Cytosolic non-specific dipeptidase (CNDP2), Equus caballus [F7B5P1]

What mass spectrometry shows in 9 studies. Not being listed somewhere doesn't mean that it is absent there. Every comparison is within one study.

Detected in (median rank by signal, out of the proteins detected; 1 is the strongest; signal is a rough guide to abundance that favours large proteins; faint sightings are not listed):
- myofibroblasts | rank 87 of 3200 (1 study)
- endometrium | rank 110 of 2000 (1 study)
- yolk sac fluid | rank 71 of 660 (1 study)
- uterine fluid | rank 74 of 360 (1 study)
- deep digital flexor tendon | rank 260 of 3900 (1 study)
- common digital extensor tendon | rank 290 of 3800 (1 study)
- superficial digital flexor tendon | rank 330 of 4600 (1 study)
- articular cartilage | rank 340 of 3000 (1 study)
- synovial fluid | rank 160 of 670 (1 study)
- right ventricle | rank 520 of 4600 (1 study)
- right atrium | rank 500 of 3900 (2 studies, 440 to 560)
- left ventricle | rank 480 of 3600 (2 studies, 440 to 520)
- left atrium | rank 480 of 3100 (3 studies, 410 to 590)